# Prolylarginine

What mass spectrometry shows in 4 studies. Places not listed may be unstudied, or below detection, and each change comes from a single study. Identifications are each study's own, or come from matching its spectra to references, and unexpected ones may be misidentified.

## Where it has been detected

- saliva (Homo sapiens) — 1 study
- feces (Homo sapiens) — 1 study
- small intestinal content (Mus musculus) — 1 study
- feces (Mus musculus) — 1 study